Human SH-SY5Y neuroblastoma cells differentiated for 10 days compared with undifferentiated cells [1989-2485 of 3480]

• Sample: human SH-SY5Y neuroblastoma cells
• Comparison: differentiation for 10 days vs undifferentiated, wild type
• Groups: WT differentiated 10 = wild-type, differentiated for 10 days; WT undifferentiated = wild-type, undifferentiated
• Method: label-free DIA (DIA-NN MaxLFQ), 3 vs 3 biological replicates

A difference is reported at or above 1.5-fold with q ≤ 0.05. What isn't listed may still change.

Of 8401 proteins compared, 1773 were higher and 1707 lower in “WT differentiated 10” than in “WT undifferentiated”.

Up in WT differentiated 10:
• DPAGT1 [Q9H3H5]; 1.9x, 3/3 agree
• TLCD1 [Q96CP7]; 1.9x, 3/3 agree
• DNPEP [Q9ULA0]; 1.9x, 3/3 agree
• APH1A [Q96BI3]; 1.9x, 3/3 agree
• IFIH1 [Q9BYX4]; 1.9x, 3/3 agree
• SIRT3 [Q9NTG7]; 1.9x, 3/3 agree
• CPOX [P36551]; 1.9x, 3/3 agree
• MTRES1 [Q9P0P8]; 1.9x, 3/3 agree
• BORCS7 [Q96B45]; 1.9x, 3/3 agree
• MAPKAPK3 [Q16644]; 1.9x, 3/3 agree
• CRAT [P43155]; 1.9x, 3/3 agree
• GRAMD4 [Q6IC98]; 1.9x, 3/3 agree
• BBS1 [Q8NFJ9]; 1.9x, 3/3 agree
• ACO2 [Q99798]; 1.9x, 3/3 agree
• EEIG1 [Q5T9C2]; 1.9x, 3/3 agree
• SCO1 [O75880]; 1.9x, 3/3 agree
• ARMC9 [Q7Z3E5]; 1.9x, 3/3 agree
• NAT14 [Q8WUY8]; 1.9x, 3/3 agree
• RAB9A [P51151]; 1.9x, 3/3 agree
• VTI1A [Q96AJ9]; 1.9x, 3/3 agree
• ARSB [P15848]; 1.9x, 3/3 agree
• HADHA [P40939]; 1.9x, 3/3 agree
• WIPI1 [Q5MNZ9]; 1.9x, 3/3 agree
• HSDL1 [Q3SXM5]; 1.9x, 3/3 agree
• APLP2 [Q06481]; 1.9x, 3/3 agree
• SUPV3L1 [Q8IYB8]; 1.9x, 3/3 agree
• SLC25A17 [O43808]; 1.9x, 3/3 agree
• TMEM134 [Q9H6X4]; 1.9x, 3/3 agree
• AURKAIP1 [Q9NWT8]; 1.9x, 3/3 agree
• RAB39A [Q14964]; 1.9x, 3/3 agree
• ATP6V0D1 [P61421]; 1.9x, 3/3 agree
• RAB30 [Q15771]; 1.9x, 3/3 agree
• PDK2 [Q15119]; 1.9x, 3/3 agree
• COX20 [Q5RI15]; 1.9x, 3/3 agree
• ATP1B3 [P54709]; 1.9x, 3/3 agree
• SIDT2 [Q8NBJ9]; 1.9x, 3/3 agree
• MACROH2A2 [Q9P0M6]; 1.9x, 3/3 agree
• APBB2 [Q92870]; 1.9x, 3/3 agree
• FAM234B [A2RU67]; 1.9x, 3/3 agree
• MCCC1 [Q96RQ3]; 1.9x, 3/3 agree
• DNAJB9 [Q9UBS3]; 1.9x, 3/3 agree
• C1QBP [Q07021]; 1.9x, 3/3 agree
• NUBPL [Q8TB37]; 1.9x, 3/3 agree
• MAP7D2 [Q96T17]; 1.9x, 3/3 agree
• GOLGA7 [Q7Z5G4]; 1.9x, 3/3 agree
• UQCC2 [Q9BRT2]; 1.9x, 3/3 agree
• TMEM161B [Q8NDZ6]; 1.9x, 3/3 agree
• KGD4 [P82909]; 1.9x, 3/3 agree
• MMGT1 [Q8N4V1]; 1.9x, 3/3 agree
• C6orf47 [O95873]; 1.9x, 3/3 agree
• AIFM1 [O95831]; 1.9x, 3/3 agree
• VPS8 [Q8N3P4]; 1.9x, 3/3 agree
• MED12L [Q86YW9]; 1.9x, 3/3 agree
• FBXO2 [Q9UK22]; 1.9x, 3/3 agree
• PCBP3 [P57721]; 1.9x, 3/3 agree
• CLGN [O14967]; 1.9x, 3/3 agree
• AK2 [P54819]; 1.9x, 3/3 agree
• SLC6A8 [P48029]; 1.9x, 3/3 agree
• ARL8A [Q96BM9]; 1.9x, 3/3 agree
• PDK1 [Q15118]; 1.9x, 3/3 agree
• HS1BP3 [Q53T59]; 1.9x, 3/3 agree
• HAX1 [O00165]; 1.9x, 3/3 agree
• STAT2 [P52630]; 1.9x, 3/3 agree
• IL13RA1 [P78552]; 1.9x, 3/3 agree
• TMED5 [Q9Y3A6]; 1.9x, 3/3 agree
• PIP4K2A [P48426]; 1.9x, 3/3 agree
• RNASET2 [O00584]; 1.9x, 3/3 agree
• B9D1 [Q9UPM9]; 1.9x, 3/3 agree
• RNF167 [Q9H6Y7]; 1.9x, 3/3 agree
• YES1 [P07947]; 1.9x, 3/3 agree
• TGFBRAP1 [Q8WUH2]; 1.9x, 3/3 agree
• MEAK7 [Q6P9B6]; 1.9x, 3/3 agree
• ACSL3 [O95573]; 1.9x, 3/3 agree
• WWP1 [Q9H0M0]; 1.9x, 2/2 agree
• CDIPT [O14735]; 1.9x, 3/3 agree
• GSTM2 [P28161]; 1.9x, 3/3 agree
• SRXN1 [Q9BYN0]; 1.9x, 3/3 agree
• ALDH5A1 [P51649]; 1.8x, 3/3 agree
• VPS13D [Q5THJ4]; 1.8x, 3/3 agree
• HPS1 [Q92902]; 1.8x, 3/3 agree
• HSCB [Q8IWL3]; 1.8x, 3/3 agree
• ENDOD1 [O94919]; 1.8x, 3/3 agree
• GALM [Q96C23]; 1.8x, 3/3 agree
• SMAD3 [P84022]; 1.8x, 3/3 agree
• RCN2 [Q14257]; 1.8x, 3/3 agree
• SLC6A2 [P23975]; 1.8x, 3/3 agree
• PDLIM4 [P50479]; 1.8x, 3/3 agree
• MID1 [O15344]; 1.8x, 3/3 agree
• EMC8 [O43402]; 1.8x, 3/3 agree
• MCCC2 [Q9HCC0]; 1.8x, 3/3 agree
• FKBP2 [P26885]; 1.8x, 3/3 agree
• SLC8A1 [P32418]; 1.8x, 3/3 agree
• TMEM67 [Q5HYA8]; 1.8x, 3/3 agree
• POR [P16435]; 1.8x, 3/3 agree
• CMAS [Q8NFW8]; 1.8x, 3/3 agree
• PIR [O00625]; 1.8x, 3/3 agree
• H6PD [O95479]; 1.8x, 3/3 agree
• IP6K2 [Q9UHH9]; 1.8x, 3/3 agree
• HEXD [Q8WVB3]; 1.8x, 3/3 agree
• MRPS24 [Q96EL2]; 1.8x, 3/3 agree
• APMAP [Q9HDC9]; 1.8x, 3/3 agree
• TIGAR [Q9NQ88]; 1.8x, 3/3 agree
• FTH1 [P02794]; 1.8x, 3/3 agree
• PPP1R21 [Q6ZMI0]; 1.8x, 3/3 agree
• POLG2 [Q9UHN1]; 1.8x, 3/3 agree
• PGRMC1 [O00264]; 1.8x, 3/3 agree
• OPA3 [Q9H6K4]; 1.8x, 3/3 agree
• LCP1 [P13796]; 1.8x, 3/3 agree
• TRIM4 [Q9C037]; 1.8x, 3/3 agree
• ALDH2 [P05091]; 1.8x, 3/3 agree
• CRISPLD1 [Q9H336]; 1.8x, 3/3 agree
• GNPDA2 [Q8TDQ7]; 1.8x, 3/3 agree
• ZFYVE1 [Q9HBF4]; 1.8x, 3/3 agree
• PHB2 [Q99623]; 1.8x, 3/3 agree
• BSCL2 [Q96G97]; 1.8x, 3/3 agree
• TANGO2 [Q6ICL3]; 1.8x, 3/3 agree
• YARS2 [Q9Y2Z4]; 1.8x, 3/3 agree
• NARS2 [Q96I59]; 1.8x, 3/3 agree
• TIMM29 [Q9BSF4]; 1.8x, 3/3 agree
• SLC25A24 [Q6NUK1]; 1.8x, 3/3 agree
• NDUFS8 [O00217]; 1.8x, 3/3 agree
• ACAD8 [Q9UKU7]; 1.8x, 3/3 agree
• CDC37L1 [Q7L3B6]; 1.8x, 3/3 agree
• PECR [Q9BY49]; 1.8x, 3/3 agree
• SARS1 [P49591]; 1.8x, 3/3 agree
• GGT7 [Q9UJ14]; 1.8x, 3/3 agree
• PIP4P2 [Q8N4L2]; 1.8x, 3/3 agree
• DENND10 [Q8TCE6]; 1.8x, 3/3 agree
• ACSF3 [Q4G176]; 1.8x, 3/3 agree
• PIGK [Q92643]; 1.8x, 3/3 agree
• ACCS [Q96QU6]; 1.8x, 3/3 agree
• FERRY3 [Q9NQ89]; 1.8x, 3/3 agree
• CYP2J2 [P51589]; 1.8x, 3/3 agree
• CFAP418 [Q96NL8]; 1.8x, 3/3 agree
• PDHB [P11177]; 1.8x, 3/3 agree
• AGK [Q53H12]; 1.8x, 3/3 agree
• TMEM208 [Q9BTX3]; 1.8x, 3/3 agree
• FLAD1 [Q8NFF5]; 1.8x, 3/3 agree
• RAP1B [P61224]; 1.8x, 3/3 agree
• IVD [P26440]; 1.8x, 3/3 agree
• UQCC1 [Q9NVA1]; 1.8x, 3/3 agree
• SLC25A12 [O75746]; 1.8x, 3/3 agree
• VDAC1 [P21796]; 1.8x, 3/3 agree
• OSCP1 [Q8WVF1]; 1.8x, 3/3 agree
• ANXA4 [P09525]; 1.8x, 3/3 agree
• CLDND1 [Q9NY35]; 1.8x, 3/3 agree
• NAGA [P17050]; 1.8x, 3/3 agree
• PRDX3 [P30048]; 1.8x, 3/3 agree
• TMEM167A [Q8TBQ9]; 1.8x, 3/3 agree
• NEDD4L [Q96PU5]; 1.8x, 3/3 agree
• ASNS [P08243]; 1.8x, 3/3 agree
• SUCO [Q9UBS9]; 1.8x, 3/3 agree
• ANO10 [Q9NW15]; 1.8x, 3/3 agree
• PGGT1B [P53609]; 1.8x, 3/3 agree
• UBTD2 [Q8WUN7]; 1.8x, 3/3 agree
• SLC35A1 [P78382]; 1.8x, 3/3 agree
• ISCU [Q9H1K1]; 1.8x, 3/3 agree
• ALG14 [Q96F25]; 1.8x, 3/3 agree
• CALU [O43852]; 1.8x, 3/3 agree
• UFSP2 [Q9NUQ7]; 1.8x, 3/3 agree
• ACO1 [P21399]; 1.8x, 3/3 agree
• SPPL2A [Q8TCT8]; 1.8x, 3/3 agree
• FUNDC2 [Q9BWH2]; 1.8x, 3/3 agree
• CISD1 [Q9NZ45]; 1.8x, 3/3 agree
• SYNGR2 [O43760]; 1.8x, 3/3 agree
• VIPAS39 [Q9H9C1]; 1.8x, 3/3 agree
• ADPRM [Q3LIE5]; 1.8x, 3/3 agree
• SCAMP1 [O15126]; 1.8x, 3/3 agree
• CISD2 [Q8N5K1]; 1.8x, 3/3 agree
• CROT [Q9UKG9]; 1.8x, 3/3 agree
• SLC25A10 [Q9UBX3]; 1.8x, 3/3 agree
• SLIT2 [O94813]; 1.8x, 3/3 agree
• SERPINE2 [P07093]; 1.8x, 3/3 agree
• MLEC [Q14165]; 1.8x, 3/3 agree
• MYL6B [P14649]; 1.8x, 3/3 agree
• TMEM205 [Q6UW68]; 1.8x, 3/3 agree
• TRIM9 [Q9C026]; 1.8x, 3/3 agree
• SLC25A46 [Q96AG3]; 1.8x, 3/3 agree
• CHCHD3 [Q9NX63]; 1.8x, 3/3 agree
• MACROD1 [Q9BQ69]; 1.8x, 3/3 agree
• PTGR2 [Q8N8N7]; 1.8x, 3/3 agree
• NDUFAF1 [Q9Y375]; 1.8x, 3/3 agree
• ZBED5 [Q49AG3]; 1.8x, 3/3 agree
• AGPAT5 [Q9NUQ2]; 1.8x, 3/3 agree
• RGL2 [O15211]; 1.8x, 3/3 agree
• VPS11 [Q9H270]; 1.8x, 3/3 agree
• ZFYVE27 [Q5T4F4]; 1.8x, 3/3 agree
• MOSPD2 [Q8NHP6]; 1.8x, 3/3 agree
• TBC1D1 [Q86TI0]; 1.8x, 3/3 agree
• DNAJC16 [Q9Y2G8]; 1.8x, 3/3 agree
• TWNK [Q96RR1]; 1.8x, 3/3 agree
• ACYP2 [P14621]; 1.8x, 3/3 agree
• PCBD2 [Q9H0N5]; 1.8x, 3/3 agree
• ORAI2 [Q96SN7]; 1.8x, 3/3 agree
• MTRF1L [Q9UGC7]; 1.8x, 3/3 agree
• EDIL3 [O43854]; 1.8x, 3/3 agree
• CST3 [P01034]; 1.8x, 3/3 agree
• SPTBN1 [Q01082]; 1.8x, 3/3 agree
• LYST [Q99698]; 1.8x, 3/3 agree
• SEC22B [O75396]; 1.8x, 3/3 agree
• ACSL1 [P33121]; 1.8x, 3/3 agree
• CERS1 [P27544]; 1.8x, 3/3 agree
• C19orf12 [Q9NSK7]; 1.8x, 3/3 agree
• FUCA1 [P04066]; 1.8x, 3/3 agree
• RUSC1 [Q9BVN2]; 1.8x, 3/3 agree
• TRO [Q12816]; 1.8x, 3/3 agree
• DNAJC12 [Q9UKB3]; 1.8x, 3/3 agree
• STOML1 [Q9UBI4]; 1.8x, 3/3 agree
• ADAM17 [P78536]; 1.8x, 3/3 agree
• GPATCH2L [Q9NWQ4]; 1.8x, 3/3 agree
• JAGN1 [Q8N5M9]; 1.8x, 3/3 agree
• CSNK2A1 [P68400]; 1.8x, 3/3 agree
• AMACR [Q9UHK6]; 1.8x, 3/3 agree
• ZNF652 [Q9Y2D9]; 1.8x, 3/3 agree
• VPS39 [Q96JC1]; 1.8x, 3/3 agree
• TPRG1L [Q5T0D9]; 1.8x, 3/3 agree
• PAOX [Q6QHF9]; 1.8x, 3/3 agree
• PCTP [Q9UKL6]; 1.8x, 3/3 agree
• NUDT18 [Q6ZVK8]; 1.8x, 3/3 agree
• GALNT16 [Q8N428]; 1.8x, 3/3 agree
• PHYHIP [Q92561]; 1.8x, 3/3 agree
• LYRM7 [Q5U5X0]; 1.8x, 3/3 agree
• TLCD3A [Q8TBR7]; 1.8x, 3/3 agree
• STX18 [Q9P2W9]; 1.8x, 3/3 agree
• FCHSD1 [Q86WN1]; 1.8x, 3/3 agree
• APP [P05067]; 1.8x, 3/3 agree
• SPATA18 [Q8TC71]; 1.8x, 3/3 agree
• ZBTB8OS [Q8IWT0]; 1.8x, 3/3 agree
• PIGT [Q969N2]; 1.8x, 3/3 agree
• SPTAN1 [Q13813]; 1.8x, 3/3 agree
• RRAS [P10301]; 1.8x, 3/3 agree
• GOT2 [P00505]; 1.8x, 3/3 agree
• PLCL1 [Q15111]; 1.8x, 3/3 agree
• OSBPL1A [Q9BXW6]; 1.8x, 3/3 agree
• NAXE [Q8NCW5]; 1.8x, 3/3 agree
• SLC66A3 [Q8N755]; 1.8x, 3/3 agree
• ISYNA1 [Q9NPH2]; 1.8x, 3/3 agree
• CANX [P27824]; 1.8x, 3/3 agree
• STX12 [Q86Y82]; 1.8x, 3/3 agree
• PHGDH [O43175]; 1.8x, 3/3 agree
• CARD19 [Q96LW7]; 1.8x, 3/3 agree
• CHMP1B [Q7LBR1]; 1.8x, 3/3 agree
• ETFDH [Q16134]; 1.8x, 3/3 agree
• NXPE3 [Q969Y0]; 1.8x, 3/3 agree
• IRF2BPL [Q9H1B7]; 1.8x, 3/3 agree
• SLC12A9 [Q9BXP2]; 1.8x, 3/3 agree
• MBLAC2 [Q68D91]; 1.8x, 3/3 agree
• TPMT [P51580]; 1.8x, 3/3 agree

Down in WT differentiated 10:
• RAD54L2 [Q9Y4B4]; 1.8x, 3/3 agree
• FRG1 [Q14331]; 1.8x, 3/3 agree
• CAPG [P40121]; 1.8x, 3/3 agree
• TTI1 [O43156]; 1.8x, 3/3 agree
• DGCR8 [Q8WYQ5]; 1.8x, 3/3 agree
• PHF20L1 [A8MW92]; 1.8x, 3/3 agree
• MBD4 [O95243]; 1.8x, 3/3 agree
• KAT6A [Q92794]; 1.8x, 3/3 agree
• ATM [Q13315]; 1.8x, 3/3 agree
• BICRA [Q9NZM4]; 1.8x, 3/3 agree
• GLUL [P15104]; 1.8x, 3/3 agree
• FOXP1 [Q9H334]; 1.8x, 3/3 agree
• HECA [Q9UBI9]; 1.8x, 3/3 agree
• NDUFB9 [Q9Y6M9]; 1.8x, 3/3 agree
• FZD1 [Q9UP38]; 1.8x, 3/3 agree
• MTRR [Q9UBK8]; 1.8x, 3/3 agree
• C19orf53 [Q9UNZ5]; 1.8x, 3/3 agree
• ANXA6 [P08133]; 1.8x, 3/3 agree
• ZDBF2 [Q9HCK1]; 1.8x, 3/3 agree
• SESTD1 [Q86VW0]; 1.8x, 3/3 agree
• CD9 [P21926]; 1.8x, 3/3 agree
• TNFAIP8 [O95379]; 1.8x, 3/3 agree
• EEIG2 [Q5T8I3]; 1.8x, 3/3 agree
• ZBTB11 [O95625]; 1.8x, 3/3 agree
• MSANTD4 [Q8NCY6]; 1.8x, 2/2 agree
• PAAT [Q9H8K7]; 1.8x, 3/3 agree
• SMAD4 [Q13485]; 1.8x, 3/3 agree
• IGFBP2 [P18065]; 1.8x, 3/3 agree
• ORC4 [O43929]; 1.8x, 3/3 agree
• TRPS1 [Q9UHF7]; 1.8x, 3/3 agree
• TADA2A [O75478]; 1.8x, 3/3 agree
• OSBPL6 [Q9BZF3]; 1.8x, 3/3 agree
• MKLN1 [Q9UL63]; 1.8x, 3/3 agree
• CCDC97 [Q96F63]; 1.8x, 3/3 agree
• AMOTL2 [Q9Y2J4]; 1.8x, 3/3 agree
• ZNF318 [Q5VUA4]; 1.8x, 3/3 agree
• TRAM2 [Q15035]; 1.8x, 3/3 agree
• ZEB1 [P37275]; 1.8x, 3/3 agree
• NACAD [O15069]; 1.8x, 3/3 agree
• DTYMK [P23919]; 1.8x, 3/3 agree
• SLC6A6 [P31641]; 1.8x, 3/3 agree
• KIFBP [Q96EK5]; 1.8x, 3/3 agree
• FAM83G [A6ND36]; 1.8x, 3/3 agree
• RMDN2 [Q96LZ7]; 1.8x, 3/3 agree
• NFRKB [Q6P4R8]; 1.8x, 3/3 agree
• LENG1 [Q96BZ8]; 1.8x, 3/3 agree
• APEX2 [Q9UBZ4]; 1.8x, 3/3 agree
• KBTBD4 [Q9NVX7]; 1.8x, 3/3 agree
• UBAP2 [Q5T6F2]; 1.8x, 3/3 agree
• MEPCE [Q7L2J0]; 1.8x, 3/3 agree
• SMARCC1 [Q92922]; 1.8x, 3/3 agree
• CBX3 [Q13185]; 1.8x, 3/3 agree
• ROCK2 [O75116]; 1.8x, 3/3 agree
• ABR [Q12979]; 1.8x, 3/3 agree
• ZNF12 [P17014]; 1.8x, 2/2 agree
• DROSHA [Q9NRR4]; 1.8x, 3/3 agree
• POC5 [Q8NA72]; 1.8x, 3/3 agree
• KIF21A [Q7Z4S6]; 1.8x, 3/3 agree
• GATAD2B [Q8WXI9]; 1.8x, 3/3 agree
• SLC4A8 [Q2Y0W8]; 1.8x, 3/3 agree
• DNAJC17 [Q9NVM6]; 1.8x, 3/3 agree
• EP400 [Q96L91]; 1.8x, 3/3 agree
• HSP90AA4P [Q58FG1]; 1.8x, 3/3 agree
• YJU2 [Q9BW85]; 1.8x, 3/3 agree
• PHETA2 [Q6ICB4]; 1.8x, 2/2 agree
• IQGAP2 [Q13576]; 1.8x, 3/3 agree
• RNF40 [O75150]; 1.8x, 3/3 agree
• CSDE1 [O75534]; 1.8x, 3/3 agree
• RBIS [Q8N0T1]; 1.8x, 3/3 agree
• JCAD [Q9P266]; 1.8x, 3/3 agree
• KIAA0586 [Q9BVV6]; 1.8x, 2/2 agree
• TMTC4 [Q5T4D3]; 1.8x, 3/3 agree
• ICE1 [Q9Y2F5]; 1.8x, 3/3 agree
• RFTN1 [Q14699]; 1.8x, 3/3 agree
• BUD23 [O43709]; 1.8x, 3/3 agree
• BCAR1 [P56945]; 1.8x, 3/3 agree
• GPKOW [Q92917]; 1.8x, 3/3 agree
• ACOT11 [Q8WXI4]; 1.8x, 3/3 agree
• ZSWIM9 [Q86XI8]; 1.8x, 2/2 agree
• PAPOLG [Q9BWT3]; 1.8x, 3/3 agree
• CMSS1 [Q9BQ75]; 1.8x, 3/3 agree
• NAA40 [Q86UY6]; 1.8x, 3/3 agree
• KCTD12 [Q96CX2]; 1.8x, 3/3 agree
• ATRIP [Q8WXE1]; 1.8x, 3/3 agree
• SHQ1 [Q6PI26]; 1.8x, 3/3 agree
• PCIF1 [Q9H4Z3]; 1.8x, 3/3 agree
• ARHGEF10 [O15013]; 1.8x, 3/3 agree
• RDH10 [Q8IZV5]; 1.8x, 3/3 agree
• RNF20 [Q5VTR2]; 1.8x, 3/3 agree
• TPRN [Q4KMQ1]; 1.8x, 3/3 agree
• KCTD15 [Q96SI1]; 1.8x, 3/3 agree
• MSANTD3 [Q96H12]; 1.8x, 2/2 agree
• DOCK9 [Q9BZ29]; 1.8x, 3/3 agree
• H4C1 [P62805]; 1.8x, 3/3 agree
• DHX16 [O60231]; 1.8x, 3/3 agree
• NUFIP1 [Q9UHK0]; 1.8x, 3/3 agree
• INPP5B [P32019]; 1.8x, 3/3 agree
• CHD1 [O14646]; 1.8x, 3/3 agree
• CHURC1 [Q8WUH1]; 1.8x, 3/3 agree
• NCOR1 [O75376]; 1.8x, 3/3 agree
• CENATAC [Q86UT8]; 1.8x, 2/2 agree
• HDAC2 [Q92769]; 1.8x, 3/3 agree
• TRDMT1 [O14717]; 1.8x, 3/3 agree
• PPIL2 [Q13356]; 1.8x, 3/3 agree
• CLOCK [O15516]; 1.8x, 3/3 agree
• ISY1 [Q9ULR0]; 1.8x, 3/3 agree
• JAM2 [P57087]; 1.8x, 3/3 agree
• ZNF136 [P52737]; 1.8x, 3/3 agree
• NDUFA12 [Q9UI09]; 1.8x, 3/3 agree
• CEP83 [Q9Y592]; 1.8x, 3/3 agree
• NRM [Q8IXM6]; 1.8x, 3/3 agree
• COL1A1 [P02452]; 1.8x, 3/3 agree
• CEP85 [Q6P2H3]; 1.8x, 3/3 agree
• MAPK4 [P31152]; 1.8x, 2/2 agree
• DDX20 [Q9UHI6]; 1.8x, 3/3 agree
• HNRNPH1 [P31943]; 1.8x, 3/3 agree
• PARP1 [P09874]; 1.8x, 3/3 agree
• CDC73 [Q6P1J9]; 1.8x, 3/3 agree
• DHX8 [Q14562]; 1.8x, 3/3 agree
• FOSL2 [P15408]; 1.8x, 3/3 agree
• PABPC1 [P11940]; 1.8x, 3/3 agree
• CEP170 [Q5SW79]; 1.8x, 3/3 agree
• PHF2 [O75151]; 1.8x, 3/3 agree
• PAPSS1 [O43252]; 1.8x, 3/3 agree
• SRGAP2 [O75044]; 1.8x, 3/3 agree
• ELF2 [Q15723]; 1.8x, 3/3 agree
• MEX3D [Q86XN8]; 1.8x, 3/3 agree
• BLM [P54132]; 1.8x, 2/2 agree
• CTPS1 [P17812]; 1.8x, 3/3 agree
• PHTF2 [Q8N3S3]; 1.7x, 3/3 agree
• RAI1 [Q7Z5J4]; 1.7x, 3/3 agree
• HCFC2 [Q9Y5Z7]; 1.7x, 3/3 agree
• CBS [P35520]; 1.7x, 3/3 agree
• GSN [P06396]; 1.7x, 3/3 agree
• WRNIP1 [Q96S55]; 1.7x, 3/3 agree
• CKAP5 [Q14008]; 1.7x, 3/3 agree
• NHSL3 [Q9P206]; 1.7x, 3/3 agree
• ARRB1 [P49407]; 1.7x, 3/3 agree
• CEP97 [Q8IW35]; 1.7x, 3/3 agree
• ABHD17C [Q6PCB6]; 1.7x, 3/3 agree
• TPGS2 [Q68CL5]; 1.7x, 3/3 agree
• CNN1 [P51911]; 1.7x, 3/3 agree
• SMARCA5 [O60264]; 1.7x, 3/3 agree
• EXOSC10 [Q01780]; 1.7x, 3/3 agree
• MAML2 [Q8IZL2]; 1.7x, 3/3 agree
• KBTBD6 [Q86V97]; 1.7x, 3/3 agree
• LRRC49 [Q8IUZ0]; 1.7x, 3/3 agree
• FBXO28 [Q9NVF7]; 1.7x, 3/3 agree
• FAM120C [Q9NX05]; 1.7x, 3/3 agree
• PHF10 [Q8WUB8]; 1.7x, 3/3 agree
• SYTL4 [Q96C24]; 1.7x, 3/3 agree
• ATXN7 [O15265]; 1.7x, 3/3 agree
• SERF2 [P84101]; 1.7x, 3/3 agree
• DICER1 [Q9UPY3]; 1.7x, 3/3 agree
• RNASEH2C [Q8TDP1]; 1.7x, 3/3 agree
• PBRM1 [Q86U86]; 1.7x, 3/3 agree
• HACD1 [B0YJ81]; 1.7x, 3/3 agree
• SMARCD2 [Q92925]; 1.7x, 3/3 agree
• EIF2AK1 [Q9BQI3]; 1.7x, 2/2 agree
• ST6GALNAC3 [Q8NDV1]; 1.7x, 3/3 agree
• DRAP1 [Q14919]; 1.7x, 3/3 agree
• ZBTB1 [Q9Y2K1]; 1.7x, 3/3 agree
• SH3KBP1 [Q96B97]; 1.7x, 3/3 agree
• SETD3 [Q86TU7]; 1.7x, 3/3 agree
• RGS10 [O43665]; 1.7x, 3/3 agree
• SMARCA4 [P51532]; 1.7x, 3/3 agree
• JPH2 [Q9BR39]; 1.7x, 3/3 agree
• ACTR6 [Q9GZN1]; 1.7x, 3/3 agree
• MAZ [P56270]; 1.7x, 3/3 agree
• NEDD1 [Q8NHV4]; 1.7x, 3/3 agree
• TTC28 [Q96AY4]; 1.7x, 3/3 agree
• DPY19L1 [Q2PZI1]; 1.7x, 3/3 agree
• PTPN21 [Q16825]; 1.7x, 3/3 agree
• CCNDBP1 [O95273]; 1.7x, 3/3 agree
• SRSF6 [Q13247]; 1.7x, 3/3 agree
• BCORL1 [Q5H9F3]; 1.7x, 3/3 agree
• USP16 [Q9Y5T5]; 1.7x, 3/3 agree
• FLVCR1 [Q9Y5Y0]; 1.7x, 3/3 agree
• ZBTB44 [Q8NCP5]; 1.7x, 3/3 agree
• TAF1 [P21675]; 1.7x, 3/3 agree
• LTV1 [Q96GA3]; 1.7x, 3/3 agree
• KIAA1143 [Q96AT1]; 1.7x, 3/3 agree
• ZNHIT3 [Q15649]; 1.7x, 3/3 agree
• AIP [O00170]; 1.7x, 3/3 agree
• ARNT2 [Q9HBZ2]; 1.7x, 3/3 agree
• GABARAPL2 [P60520]; 1.7x, 3/3 agree
• S100A4 [P26447]; 1.7x, 3/3 agree
• ADNP2 [Q6IQ32]; 1.7x, 3/3 agree
• MEF2D [Q14814]; 1.7x, 3/3 agree
• CHML [P26374]; 1.7x, 3/3 agree
• ZNF646 [O15015]; 1.7x, 3/3 agree
• CHAC2 [Q8WUX2]; 1.7x, 3/3 agree
• GLCE [O94923]; 1.7x, 3/3 agree
• DNM1 [Q05193]; 1.7x, 3/3 agree
• FCHSD2 [O94868]; 1.7x, 3/3 agree
• NCOA1 [Q15788]; 1.7x, 3/3 agree
• RBMX2 [Q9Y388]; 1.7x, 3/3 agree
• VEZF1 [Q14119]; 1.7x, 3/3 agree
• TUBB4B [P68371]; 1.7x, 3/3 agree
• ATP11A [P98196]; 1.7x, 3/3 agree
• TRMT2A [Q8IZ69]; 1.7x, 3/3 agree
• MGAT5 [Q09328]; 1.7x, 3/3 agree
• EPC1 [Q9H2F5]; 1.7x, 3/3 agree
• MDN1 [Q9NU22]; 1.7x, 3/3 agree
• SETMAR [Q53H47]; 1.7x, 3/3 agree
• SERPINF1 [P36955]; 1.7x, 3/3 agree
• PXMP4 [Q9Y6I8]; 1.7x, 3/3 agree
• MORF4L2 [Q15014]; 1.7x, 3/3 agree
• PBX2 [P40425]; 1.7x, 3/3 agree
• DPYSL2 [Q16555]; 1.7x, 3/3 agree
• CDKAL1 [Q5VV42]; 1.7x, 3/3 agree
• ADNP [Q9H2P0]; 1.7x, 3/3 agree
• H1-10 [Q92522]; 1.7x, 3/3 agree
• TERF1 [P54274]; 1.7x, 3/3 agree
• TTI2 [Q6NXR4]; 1.7x, 3/3 agree
• SLC4A1AP [Q9BWU0]; 1.7x, 3/3 agree
• CFAP97 [Q9P2B7]; 1.7x, 3/3 agree
• GTPBP10 [A4D1E9]; 1.7x, 3/3 agree
• DDX50 [Q9BQ39]; 1.7x, 3/3 agree
• ZNF687 [Q8N1G0]; 1.7x, 3/3 agree
• EXOSC2 [Q13868]; 1.7x, 3/3 agree
• ZNF292 [O60281]; 1.7x, 3/3 agree
• PRKCA [P17252]; 1.7x, 3/3 agree
• G3BP1 [Q13283]; 1.7x, 3/3 agree
• CDK5RAP1 [Q96SZ6]; 1.7x, 3/3 agree
• BYSL [Q13895]; 1.7x, 3/3 agree
• SGF29 [Q96ES7]; 1.7x, 3/3 agree
• MSI1 [O43347]; 1.7x, 3/3 agree
• RTL6 [Q6ICC9]; 1.7x, 2/2 agree
• MGAT1 [P26572]; 1.7x, 3/3 agree
• DUT [P33316]; 1.7x, 3/3 agree
• SMURF2 [Q9HAU4]; 1.7x, 3/3 agree
• GSE1 [Q14687]; 1.7x, 3/3 agree
• NIN [Q8N4C6]; 1.7x, 3/3 agree
• EEF2K [O00418]; 1.7x, 3/3 agree
• SOX12 [O15370]; 1.7x, 3/3 agree
• SNX25 [Q9H3E2]; 1.7x, 3/3 agree
• ZFP1 [Q6P2D0]; 1.7x, 3/3 agree
• TERF2 [Q15554]; 1.7x, 3/3 agree
• FZD7 [O75084]; 1.7x, 3/3 agree
• GRK6 [P43250]; 1.7x, 3/3 agree
• GTF3C1 [Q12789]; 1.7x, 3/3 agree
• WDR4 [P57081]; 1.7x, 3/3 agree
• PCGF5 [Q86SE9]; 1.7x, 3/3 agree
• ZNF281 [Q9Y2X9]; 1.7x, 3/3 agree
• ZFP36L2 [P47974]; 1.7x, 3/3 agree
• EHD3 [Q9NZN3]; 1.7x, 3/3 agree
• ARHGEF40 [Q8TER5]; 1.7x, 3/3 agree
• LRCH1 [Q9Y2L9]; 1.7x, 3/3 agree